**LOC515333 (ATP binding cassette subfamily C member 4) in Bos taurus**

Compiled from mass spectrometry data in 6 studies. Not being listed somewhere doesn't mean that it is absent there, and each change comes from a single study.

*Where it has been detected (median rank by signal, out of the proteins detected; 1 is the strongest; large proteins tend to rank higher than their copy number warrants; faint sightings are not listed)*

- blastocyst	rank 300 of 2000 (1 study)
- kidney	rank 1600 of 5200 (1 study)
- 4-6 cell embryo	rank 1100 of 1600 (1 study)
- MDBK cells	rank 1800 of 3100 (1 study)
- MDBK cells (Bos taurus with Caprine alphaherpesvirus 1)	rank 1900 of 3100 (1 study)
- myoblasts	rank 3000 of 4800 (1 study)

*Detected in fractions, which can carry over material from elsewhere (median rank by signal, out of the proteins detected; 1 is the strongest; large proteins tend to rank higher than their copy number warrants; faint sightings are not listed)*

- BL20 cells, extracellular vesicles (Bos taurus with Theileria annulata)	rank 180 of 810 (1 study)

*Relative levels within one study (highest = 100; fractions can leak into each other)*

- blastocyst 100, 4-6 cell embryo 17, 8-12 cell embryo 13

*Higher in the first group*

- blastocyst vs 8-12 cell stage — pools of 4 in vivo-developed embryos from Holstein donor cows — quantified only in blastocyst (n=4)